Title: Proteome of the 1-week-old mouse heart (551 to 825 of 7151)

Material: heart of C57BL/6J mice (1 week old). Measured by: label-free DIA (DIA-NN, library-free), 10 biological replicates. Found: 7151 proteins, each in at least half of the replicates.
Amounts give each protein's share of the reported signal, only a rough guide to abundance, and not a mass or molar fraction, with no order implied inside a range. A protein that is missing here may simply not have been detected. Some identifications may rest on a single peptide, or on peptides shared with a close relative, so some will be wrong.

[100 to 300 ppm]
• 1810009J06Rik (Predicted gene 2663) [F6R7E8]
• Acad9 (Complex I assembly factor ACAD9, mitochondrial) [Q8JZN5]
• Actr1a (Alpha-centractin) [P61164]
• Actr3 (Actin-related protein 3) [Q99JY9]
• Adh5 (Alcohol dehydrogenase class-3) [P28474]
• Adipoq (Adiponectin) [Q60994]
• Adk (Adenosine kinase) [P55264]
• Adss1 (Adenylosuccinate synthetase isozyme 1) [P28650]
• Afg3l2 (Mitochondrial inner membrane m-AAA protease component AFG3L2) [Q8JZQ2]
• Agl (Glycogen debranching enzyme) [F8VPN4]
• Ahcy (Adenosylhomocysteinase) [P50247]
• Ahsg (Alpha-2-HS-glycoprotein) [P29699]
• Ak2 (Adenylate kinase 2, mitochondrial) [Q9WTP6]
• Ak3 (GTP:AMP phosphotransferase AK3, mitochondrial) [Q9WTP7]
• Akr1b10 (Aldo-keto reductase family 1, member B10 (aldose reductase)) [G5E895]
• Ap2b1 (AP-2 complex subunit beta) [Q9DBG3]
• Ap2s1 (AP-2 complex subunit sigma) [P62743]
• Apoa4 (Apolipoprotein A-IV) [P06728]
• Apool (MICOS complex subunit Mic27) [Q78IK4]
• Arf4 (ADP-ribosylation factor 4) [P61750]
• Arpc2 (Actin-related protein 2/3 complex subunit 2) [Q9CVB6]
• Arpc3 (Actin-related protein 2/3 complex subunit 3) [Q9JM76]
• Atp1a2 (Sodium/potassium-transporting ATPase subunit alpha-2) [Q6PIE5]
• Bcam (Basal cell adhesion molecule) [Q9R069]
• Bcat2 (Branched-chain-amino-acid aminotransferase, mitochondrial) [O35855]
• Btf3l4 (Transcription factor BTF3 homolog 4) [Q9CQH7]
• C1qbp (Complement component 1 Q subcomponent-binding protein, mitochondrial) [O35658]
• Camk2d (Calcium/calmodulin-dependent protein kinase type II subunit delta) [Q6PHZ2]
• Cap1 (Adenylyl cyclase-associated protein 1) [P40124]
• Cap2 (Adenylyl cyclase-associated protein 2) [Q9CYT6]
• Capzb (F-actin-capping protein subunit beta) [P47757]
• Cat (Catalase) [P24270]
• Cct2 (T-complex protein 1 subunit beta) [P80314]
• Cct4 (T-complex protein 1 subunit delta) [P80315]
• Cct5 (T-complex protein 1 subunit epsilon) [P80316]
• Cct6a (T-complex protein 1 subunit zeta) [P80317]
• Cct7 (T-complex protein 1 subunit eta) [P80313]
• Cct8 (T-complex protein 1 subunit theta) [P42932]
• Cd34 (Hematopoietic progenitor cell antigen CD34) [Q64314]
• Cd93 (Complement component C1q receptor) [O89103]
• Cdh2 (Cadherin-2) [P15116]
• Ckap4 (Cytoskeleton-associated protein 4) [Q8BMK4]
• Clic4 (Chloride intracellular channel protein 4) [Q9QYB1]
• Clta (Clathrin light chain A) [O08585]
• Clybl (Citramalyl-CoA lyase, mitochondrial) [Q8R4N0]
• Cmpk1 (UMP-CMP kinase) [Q9DBP5]
• Cnbp (CCHC-type zinc finger nucleic acid binding protein) [P53996]
• Cnn3 (Calponin-3) [Q9DAW9]
• Col1a2 (Collagen alpha-2(I) chain) [Q01149]
• Col4a1 (Collagen alpha-1(IV) chain) [P02463]
• Col6a1 (Collagen alpha-1(VI) chain) [Q04857]
• Col6a2 (Collagen alpha-2(VI) chain) [Q02788]
• Col6a3 (Collagen, type VI, alpha 3) [E9PWQ3]
• Comt (Catechol O-methyltransferase) [O88587]
• Coq6 (Ubiquinone biosynthesis monooxygenase COQ6, mitochondrial) [Q8R1S0]
• Coq8a (Atypical kinase COQ8A, mitochondrial) [Q60936]
• Cox17 (Cytochrome c oxidase copper chaperone) [P56394]
• Cox20 (Cytochrome c oxidase assembly protein COX20, mitochondrial) [Q9D7J4]
• Cpt1a (Carnitine O-palmitoyltransferase 1, liver isoform) [P97742]
• Ctnnb1 (Catenin beta-1) [Q02248]
• Ctsb (Cathepsin B) [P10605]
• Ctsd (Cathepsin D) [P18242]
• Cttn (Src substrate cortactin) [Q60598]
• Cuta (Protein CutA) [Q9CQ89]
• Cyb5b (Cytochrome b5 type B) [Q9CQX2]
• Cyb5r3 (NADH-cytochrome b5 reductase 3) [Q9DCN2]
• Dars1 (Aspartate--tRNA ligase, cytoplasmic) [Q922B2]
• Dctn2 (Dynactin subunit 2) [Q99KJ8]
• Ddx1 (ATP-dependent RNA helicase DDX1) [Q91VR5]
• Dhrs4 (Dehydrogenase/reductase SDR family member 4) [Q99LB2]
• Dnaja2 (DnaJ homolog subfamily A member 2) [Q9QYJ0]
• Dnm1l (Dynamin-1-like protein) [Q8K1M6]
• Eci2 (Enoyl-CoA delta isomerase 2) [Q9WUR2]
• Ehd1 (EH domain-containing protein 1) [Q9WVK4]
• Eif2s1 (Eukaryotic translation initiation factor 2 subunit 1) [Q6ZWX6]
• Eif2s3x (Eukaryotic translation initiation factor 2 subunit 3, X-linked) [Q9Z0N1]
• Eif3a (Eukaryotic translation initiation factor 3 subunit A) [P23116]
• Eif4h (Eukaryotic translation initiation factor 4H) [Q9WUK2]
• Elavl1 (ELAV-like protein 1) [P70372]
• Ergic3 (Endoplasmic reticulum-Golgi intermediate compartment protein 3) [Q9CQE7]
• Erh (Enhancer of rudimentary homolog) [P84089]
• Ewsr1 (RNA-binding protein EWS) [Q61545]
• Ezr (Ezrin) [P26040]
• Fam83b (Protein FAM83B) [Q0VBM2]
• Fam83h (Protein FAM83H) [Q148V8]
• Fat1 (FAT atypical cadherin 1) [A0A1L1SQU7]
• Fer1l6 (Fer-1-like 6 (C. elegans)) [E0CZ42]
• Fhl1 (Four and a half LIM domains protein 1) [P97447]
• Fkbp10 (Peptidyl-prolyl cis-trans isomerase FKBP10) [Q61576]
• Fn1 (Fibronectin) [P11276]
• Fscn1 (Fascin) [Q61553]
• Fth1 (Ferritin heavy chain) [P09528]
• Fxr1 (RNA-binding protein FXR1) [Q61584]
• G3bp1 (Ras GTPase-activating protein-binding protein 1) [P97855]
• Gfm1 (Elongation factor G, mitochondrial) [Q8K0D5]
• Glo1 (Lactoylglutathione lyase) [Q9CPU0]
• Glrx3 (Glutaredoxin-3) [Q9CQM9]
• Gm6569 (Predicted gene 6569) [D3YTM9]
• Gna13 (Guanine nucleotide-binding protein subunit alpha-13) [P27601]
• Gnb1 (Guanine nucleotide-binding protein G(I)/G(S)/G(T) subunit beta-1) [P62874]
• Gng5 (Guanine nucleotide-binding protein G(I)/G(S)/G(O) subunit gamma-5) [Q80SZ7]
• Grhpr (Glyoxylate reductase/hydroxypyruvate reductase) [Q91Z53]
• Gsn (Gelsolin) [P13020]
• Gstm1 (Glutathione S-transferase Mu 1) [P10649]
• Gsto1 (Glutathione S-transferase omega-1) [O09131]
• H2ac21 (Histone H2A type 2-B) [Q64522]
• Hdlbp (Vigilin) [Q8VDJ3]
• Hibadh (3-hydroxyisobutyrate dehydrogenase, mitochondrial) [Q99L13]
• Hmgb3 (High mobility group protein B3) [O54879]
• Hnrnpa0 (Heterogeneous nuclear ribonucleoprotein A0) [Q9CX86]
• Hrc (Histidine-rich calcium-binding protein) [G5E8J6]
• Hsd17b4 (Peroxisomal multifunctional enzyme type 2) [P51660]
• Hspa4 (Heat shock 70 kDa protein 4) [Q61316]
• Hspb2 (Heat shock protein beta-2) [Q99PR8]
• Iars2 (Isoleucine--tRNA ligase, mitochondrial) [Q8BIJ6]
• Igf2r (Cation-independent mannose-6-phosphate receptor) [Q07113]
• Jup (Junction plakoglobin) [Q02257]
• Kars1 (Lysine--tRNA ligase) [Q99MN1]
• Kcnc2 (Voltage-gated potassium channel KCNC2) [Q14B80]
• Khdrbs1 (KH domain-containing, RNA-binding, signal transduction-associated protein 1) [Q60749]
• Khsrp (Far upstream element-binding protein 2) [Q3U0V1]
• Kif13a (Kinesin-like protein KIF13A) [Q9EQW7]
• Kpnb1 (Importin subunit beta-1) [P70168]
• Krt17 (Keratin, type I cytoskeletal 17) [Q9QWL7]
• Lama2 (Laminin subunit alpha-2) [Q60675]
• Lama4 (Laminin subunit alpha-4) [P97927]
• Lap3 (Cytosol aminopeptidase) [Q9CPY7]
• Lims1 (LIM and senescent cell antigen-like-containing domain protein 1) [Q99JW4]
• Lonp1 (Lon protease homolog, mitochondrial) [Q8CGK3]
• Lrrc59 (Leucine-rich repeat-containing protein 59) [Q922Q8]
• Lum (Lumican) [P51885]
• Macrod1 (ADP-ribose glycohydrolase MACROD1) [Q922B1]
• Macroh2a1 (Core histone macro-H2A.1) [Q9QZQ8]
• Mapk1 (Mitogen-activated protein kinase 1) [P63085]
• Mapk15 (Mitogen-activated protein kinase 15) [Q80Y86]
• Mapre1 (Microtubule-associated protein RP/EB family member 1) [Q61166]
• Marcks (Myristoylated alanine-rich C-kinase substrate) [P26645]
• Matr3 (Matrin-3) [Q8K310]
• Mcam (Cell surface glycoprotein MUC18) [Q8R2Y2]
• Mdp1 (Magnesium-dependent phosphatase 1) [Q9D967]
• Mettl13 (eEF1A lysine and N-terminal methyltransferase) [Q91YR5]
• Micos13 (MICOS complex subunit MIC13) [Q8R404]
• Mocs3 (Adenylyltransferase and sulfurtransferase MOCS3) [A2BDX3]
• Mrpl58 (Large ribosomal subunit protein mL62) [Q8R035]
• mt-Co3 (Cytochrome c oxidase subunit 3) [P00416]
• Mtch2 (Mitochondrial carrier homolog 2) [Q791V5]
• Myadm (Myeloid-associated differentiation marker) [O35682]
• Myh10 (Myosin-10) [Q61879]
• Nap1l4 (Nucleosome assembly protein 1-like 4) [Q78ZA7]
• Naxe (NAD(P)H-hydrate epimerase) [Q8K4Z3]
• Ndufb2 (NADH dehydrogenase [ubiquinone] 1 beta subcomplex subunit 2, mitochondrial) [Q9CPU2]
• Nexn (Nexilin) [Q7TPW1]
• Nono (Non-POU domain-containing octamer-binding protein) [Q99K48]
• Nucks1 (Nuclear ubiquitous casein and cyclin-dependent kinase substrate 1) [Q80XU3]
• Nudt3 (Diphosphoinositol polyphosphate phosphohydrolase 1) [Q9JI46]
• Nutf2 (Nuclear transport factor 2) [P61971]
• Ociad1 (OCIA domain-containing protein 1) [Q9CRD0]
• Pabpc1 (Polyadenylate-binding protein 1) [P29341]
• Pabpc4 (Polyadenylate-binding protein) [Q6PHQ9]
• Pafah1b1 (Platelet-activating factor acetylhydrolase IB subunit beta) [P63005]
• Pafah1b2 (Platelet-activating factor acetylhydrolase IB subunit alpha2) [Q61206]
• Paics (Bifunctional phosphoribosylaminoimidazole carboxylase/phosphoribosylaminoimidazole succinocarboxamide synthetase) [Q9DCL9]
• Pcna (Proliferating cell nuclear antigen) [P17918]
• Pdhx (Pyruvate dehydrogenase protein X component, mitochondrial) [Q8BKZ9]
• Pdk2 ([Pyruvate dehydrogenase (acetyl-transferring)] kinase isozyme 2, mitochondrial) [Q9JK42]
• Pgls (6-phosphogluconolactonase) [Q9CQ60]
• Pgrmc2 (Membrane-associated progesterone receptor component 2) [Q80UU9]
• Phpt1 (14 kDa phosphohistidine phosphatase) [Q9DAK9]
• Phyhipl (Phytanoyl-CoA hydroxylase-interacting protein-like) [Q8BGT8]
• Pkp2 (Plakophilin-2) [Q9CQ73]
• Plec (Plectin) [Q9QXS1]
• Pmpcb (Mitochondrial-processing peptidase subunit beta) [Q9CXT8]
• Popdc1 (Popeye domain-containing protein 1) [Q9ES83]
• Popdc2 (Popeye domain-containing protein 2) [Q9ES82]
• Postn (Periostin) [Q62009]
• Ppp1r14c (Protein phosphatase 1 regulatory subunit 14C) [Q8R4S0]
• Prep (Prolyl endopeptidase) [Q9QUR6]
• Prkacb (cAMP-dependent protein kinase catalytic subunit beta) [P68181]
• Prpf19 (Pre-mRNA-processing factor 19) [Q99KP6]
• Psma2 (Proteasome subunit alpha type-2) [P49722]
• Psma3 (Proteasome subunit alpha type-3) [O70435]
• Psma5 (Proteasome subunit alpha type-5) [Q9Z2U1]
• Psma7 (Proteasome subunit alpha type-7) [Q9Z2U0]
• Psmb1 (Proteasome subunit beta type-1) [O09061]
• Psmb4 (Proteasome subunit beta type-4) [P99026]
• Psmb5 (Proteasome subunit beta type-5) [O55234]
• Psmb7 (Proteasome subunit beta type-7) [P70195]
• Psmc3 (26S proteasome regulatory subunit 6A) [O88685]
• Psmc4 (26S proteasome regulatory subunit 6B) [P54775]
• Psmd8 (26S proteasome non-ATPase regulatory subunit 8) [Q9CX56]
• Ptbp1 (Polypyrimidine tract-binding protein 1) [P17225]
• Ptgr2 (Prostaglandin reductase 2) [Q8VDQ1]
• Ptgr3 (Prostaglandin reductase-3) [Q8BGC4]
• Q9D454 (Uncharacterized protein CXorf49 homolog)
• Qki (KH domain-containing RNA-binding protein QKI) [Q9QYS9]
• Rab10 (Ras-related protein Rab-10) [P61027]
• Rab2a (Ras-related protein Rab-2A) [P53994]
• Rab35 (Ras-related protein Rab-35) [Q6PHN9]
• Rab5b (Ras-related protein Rab-5B) [P61021]
• Rab7a (Ras-related protein Rab-7a) [P51150]
• Ralb (Ras-related protein Ral-B) [Q9JIW9]
• Ranbp1 (Ran-specific GTPase-activating protein) [P34022]
• Rbbp7 (Histone-binding protein RBBP7) [Q60973]
• Rbmx (RNA-binding motif protein, X chromosome) [Q9WV02]
• Rcn3 (Reticulocalbin-3) [Q8BH97]
• Romo1 (Reactive oxygen species modulator 1) [P60603]
• Rpl37a (Large ribosomal subunit protein eL43) [P61514]
• Rpn1 (Dolichyl-diphosphooligosaccharide--protein glycosyltransferase subunit 1) [Q91YQ5]
• Rps15 (Small ribosomal subunit protein uS19) [P62843]
• Rps24 (Small ribosomal subunit protein eS24) [P62849]
• Rras2 (Ras-related protein R-Ras2) [P62071]
• Rsu1 (Ras suppressor protein 1) [Q01730]
• Rtn3 (Reticulon-3) [Q9ES97]
• S100a6 (Protein S100-A6) [P14069]
• Sccpdh (Saccharopine dehydrogenase-like oxidoreductase) [Q8R127]
• Scp2 (Sterol carrier protein 2) [P32020]
• Selenbp1 (Methanethiol oxidase) [P17563]
• Septin11 (Septin-11) [Q8C1B7]
• Septin2 (Septin-2) [P42208]
• Septin7 (Septin-7) [O55131]
• Serbp1 (SERPINE1 mRNA-binding protein 1) [Q9CY58]
• Serpinb6 (Serpin B6) [Q60854]
• Shmt2 (Serine hydroxymethyltransferase, mitochondrial) [Q9CZN7]
• Skp1 (S-phase kinase-associated protein 1) [Q9WTX5]
• Slc16a1 (Monocarboxylate transporter 1) [P53986]
• Slmap (Sarcolemmal membrane-associated protein) [Q3URD3]
• Snrpd2 (Small nuclear ribonucleoprotein Sm D2) [P62317]
• Snrpd3 (Small nuclear ribonucleoprotein Sm D3) [P62320]
• Snrpf (Small nuclear ribonucleoprotein F) [P62307]
• Spmap2l (Sperm microtubule associated protein 2-like) [Q9DA15]
• Spr (Sepiapterin reductase) [Q64105]
• Sri (Sorcin) [Q6P069]
• Srsf7 (Serine/arginine-rich splicing factor 7) [Q8BL97]
• St13 (Hsc70-interacting protein) [Q99L47]
• Stk39 (STE20/SPS1-related proline-alanine-rich protein kinase) [Q9Z1W9]
• Stmn1 (Stathmin) [P54227]
• Suclg2 (Succinate--CoA ligase [GDP-forming] subunit beta, mitochondrial) [Q9Z2I8]
• Sult1c2 (Sulfotransferase 1C2) [Q9D939]
• Sumo2 (Small ubiquitin-related modifier 2) [P61957]
• Surf4 (Surfeit locus protein 4) [Q64310]
• Tacc1 (Transforming acidic coiled-coil-containing protein 1) [Q6Y685]
• Tardbp (TAR DNA-binding protein 43) [Q921F2]
• Tbca (Tubulin-specific chaperone A) [P48428]
• Tcp1 (T-complex protein 1 subunit alpha) [P11983]
• Tecpr2 (Tectonin beta-propeller repeat-containing 2) [Q3UH45]
• Tfrc (Transferrin receptor protein 1) [Q62351]
• Tgm2 (Protein-glutamine gamma-glutamyltransferase 2) [P21981]
• Timm8a1 (Mitochondrial import inner membrane translocase subunit Tim8 A) [Q9WVA2]
• Tkt (Transketolase) [P40142]
• Tln1 (Talin-1) [P26039]
• Tmem109 (Voltage-gated monoatomic cation channel TMEM109) [Q3UBX0]
• Tpm3-rs7 (Tropomyosin 3, related sequence 7) [D3Z2H9]
• Trap1 (Heat shock protein 75 kDa, mitochondrial) [Q9CQN1]
• Trim28 (Transcription intermediary factor 1-beta) [Q62318]
• Trim72 (Tripartite motif-containing protein 72) [Q1XH17]
• Tubb2a (Tubulin beta-2A chain) [Q7TMM9]
• Tubb2b (Tubulin beta-2B chain) [Q9CWF2]
• Txndc12 (Thioredoxin domain-containing protein 12) [Q9CQU0]
• Txnl1 (Thioredoxin-like protein 1) [Q8CDN6]
• Ube2d2 (Ubiquitin-conjugating enzyme E2 D2) [P62838]
• Ube2l3 (Ubiquitin-conjugating enzyme E2 L3) [P68037]
• Ube2m (NEDD8-conjugating enzyme Ubc12) [P61082]
• Uchl1 (Ubiquitin carboxyl-terminal hydrolase isozyme L1) [Q9R0P9]
• Ugp2 (UTP--glucose-1-phosphate uridylyltransferase) [Q91ZJ5]
• Uqcr11 (Cytochrome b-c1 complex subunit 10) [Q9CPX8]
• Usf3 (Gene model 608, (NCBI)) [B2RUQ2]
• Usp5 (Ubiquitin carboxyl-terminal hydrolase 5) [P56399]
• Vapa (Vesicle-associated membrane protein-associated protein A) [Q9WV55]
• Vat1 (Synaptic vesicle membrane protein VAT-1 homolog) [Q62465]
• Vps35 (Vacuolar protein sorting-associated protein 35) [Q9EQH3]
• Vwa8 (von Willebrand factor A domain-containing protein 8) [Q8CC88]
• Xirp1 (Xin actin-binding repeat-containing protein 1) [O70373]
• Ybx1 (Y-box-binding protein 1) [P62960]
• Ybx3 (Y-box-binding protein 3) [Q9JKB3]
• Ywhaq (14-3-3 protein theta) [P68254]